## Marchf9 (E3 ubiquitin-protein ligase MARCHF9), Mus musculus

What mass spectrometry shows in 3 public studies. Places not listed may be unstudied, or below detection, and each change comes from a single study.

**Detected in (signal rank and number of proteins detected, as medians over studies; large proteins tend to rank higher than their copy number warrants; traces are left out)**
cortical neurons: rank 5600 of 8600 (1 study)

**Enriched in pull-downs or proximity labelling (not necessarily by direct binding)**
biotin-phenol proximity-labeled streptavidin pull-downs from AAV-infected primary mouse cortical neurons; APEX2-CDK3 proximity labeling vs control AAV: 4.5× (n=3)
anti-HA pull-downs from immortalized mouse embryonic fibroblasts; LysoTag lysosome IP vs mock IP, wild-type VPS35: quantified only in WT lysosome IP (n=6)
anti-HA pull-downs from immortalized mouse embryonic fibroblasts; LysoTag lysosome IP vs mock IP, VPS35 D620N: quantified only in D620N lysosome IP (n=6)